Proteins co-purifying with N-terminally FLAG-tagged ACAD11 from human HEK293 cells

ACAD11 belongs to the acyl-CoA dehydrogenase family of flavoenzymes, which oxidise fatty acyl-CoA thioesters. Human HEK293 cells were transiently transfected with N-terminally FLAG-tagged ACAD11 or with the empty vector. Lysates made in a mild CHAPS detergent buffer were captured on anti-FLAG magnetic beads, and the bound proteins were digested and compared between the two pull-downs.

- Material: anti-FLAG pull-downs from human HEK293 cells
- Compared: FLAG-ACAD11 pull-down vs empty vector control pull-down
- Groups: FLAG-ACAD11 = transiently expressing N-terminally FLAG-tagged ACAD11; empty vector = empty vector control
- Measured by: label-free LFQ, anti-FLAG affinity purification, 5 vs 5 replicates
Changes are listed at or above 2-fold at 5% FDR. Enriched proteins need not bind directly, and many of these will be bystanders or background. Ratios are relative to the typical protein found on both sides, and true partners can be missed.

Of 3374 proteins compared, 128 were enriched.

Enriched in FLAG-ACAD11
gene,fold_change
ARFGEF3,46x
STX6,43x
SLC12A6,20x
SLC38A1,19x
LNPEP,18x
EGFR,17x
FAM219B,16x
ACAD11,15x
SLC12A4,15x
MFSD4B,14x
AP1AR,14x
SPRY1,14x
TMEM63B,12x
SLC2A1,12x
SLC38A2,11x
SLC6A15,11x
SLC12A9,10x
M6PR,10x
RNF11,9.6x
DENND11,9.3x
VPS45,9.1x
CMTM6,8.5x
STX10,8.5x
STX16,8.4x
SLC20A2,8x
LMBRD2,7.5x
RAB4B,7.2x
CMTM4,6.9x
YIPF6,6.9x
RAB4A,6.7x
DAGLB,6.7x
CLCN6,6.6x
SLC12A7,6.6x
NAPG,6.5x
SLC19A2,6.2x
SPRYD7,6.1x
ATP7A,6.1x
STX8,5.9x
ROR1,5.9x
KIAA0319L,5.9x
PACC1,5.8x
IGF2R,5.6x
VTI1B,5.5x
VTI1A,5.5x
PI4K2B,5.1x
VLDLR,5x
TMEM123,5x
FLVCR1,4.9x
SCP2,4.8x
DNAJC13,4.7x
CLCN3,4.6x
SDF4,4.5x
ATP7B,4.5x
SCARF2,4.5x
ATG9A,4.2x
LDHA,4.2x
VAMP4,4.2x
HSD17B4,4.1x
PI4K2A,4.1x
LRP1,4x
NSF,4x
GULP1,4x
SLC9A6,3.7x
ATP6V1E1,3.7x
TFRC,3.6x
SV2A,3.6x
ACACA,3.5x
DCBLD1,3.4x
LAMTOR2,3.4x
ATP11C,3.3x
AP2A2,3.3x
KLRG2,3.2x
RAB5B,3.2x
HSDL2,3.1x
RAB5A,3.1x
ATP13A3,3.1x
GOLGA2,3.1x
NAPA,3.1x
ATP6V1H,3x
AP1G1,3x
CPD,3x
AP2A1,3x
REPS1,2.9x
RAB5C,2.9x
RAB14,2.8x
STX4,2.8x
TMEM9,2.8x
LAMTOR3,2.8x
STEAP3,2.8x
TMEM106B,2.8x
KIDINS220,2.7x
MYO1E,2.7x
OSBPL11,2.7x
AP2M1,2.7x
ATP6V1D,2.7x
NDFIP2,2.6x
STX12,2.6x
ATP2B4,2.6x
DSG2,2.5x
LAMTOR1,2.5x
ATP6V1B2,2.5x
ATP6V1A,2.5x
ITGB5,2.4x
ATP2C1,2.4x
SNX2,2.3x
VAMP3,2.3x
TPCN1,2.3x
LRP6,2.3x
ATP6V0D1,2.3x
ECI2,2.3x
VAMP7,2.3x
XPR1,2.2x
ATP6V1G1,2.2x
ADCY9,2.2x
CTNNA1,2.2x
PTPRF,2.2x
BMP2K,2.2x
STXBP3,2.1x
SNX30,2.1x
RAB7A,2.1x
ATP2B1,2.1x
TNFRSF10B,2.1x
ATP6V1F,2x
TMEM230,2x
PLEKHH3,2x

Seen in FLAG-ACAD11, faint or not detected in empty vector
symbol,replicates_detected
SLC9A7,5/5
TNFRSF19,5/5
SLC20A1,5/5

Among the enriched proteins are a set of SNAREs that work together at the trans-Golgi network and endosomes (STX6, STX10, STX16, VTI1B, VAMP4), along with other trafficking factors such as VPS45, AP1AR and M6PR. Many plasma-membrane solute carriers and EGFR are also enriched. Because the bait was overexpressed and membranes may co-purify, this enrichment does not show direct binding to ACAD11.